# PC P-16:0_14:0

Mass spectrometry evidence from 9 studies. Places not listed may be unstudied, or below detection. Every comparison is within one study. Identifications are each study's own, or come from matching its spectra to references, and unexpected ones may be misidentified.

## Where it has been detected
* blood plasma (Mus musculus)  3 studies
* subcutaneous adipose tissue (Homo sapiens)  1 study
* visceral adipose tissue (Homo sapiens)  1 study
* blood plasma (Homo sapiens)  1 study
* U2OS cells (Homo sapiens)  1 study
* HT-1080 cells (Homo sapiens)  1 study
* heart (Mus musculus)  1 study
* heart ventricle (Mus musculus)  1 study

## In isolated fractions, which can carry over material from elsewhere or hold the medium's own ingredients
* skeletal muscle, mitochondria (Homo sapiens)  1 study
* kidney cortex, mitochondria (Rattus norvegicus)  1 study

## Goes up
* dilated cardiomyopathy vs non-transgenic, both on standard chow [ventricles of 26-week-old female mice]: 2.7x (n=8)
* dilated cardiomyopathy vs non-transgenic, both on standard chow [ventricles of 26-week-old male mice]: 2.4x (n=7)
* dnPI3K transgene (homozygous) vs non-transgenic, females [ventricles of approximately 20-week-old female FVB/N mice]: 1.5x (n=11)

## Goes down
* alkylglycerol diet vs standard chow, in dilated cardiomyopathy [blood plasma of 26-week-old female mice]: 1.6x (n=7)
* alkylglycerol diet vs standard chow, in non-transgenic mice [blood plasma of 26-week-old female mice]: 2x (n=11)
* alkylglycerol diet vs standard chow, in dilated cardiomyopathy [blood plasma of 26-week-old male mice]: 1.8x (n=8)
* streptozotocin-induced diabetes (16 weeks) vs non-diabetic vehicle [blood plasma of adult male FVB/NJ mice]: 2.4x (n=6)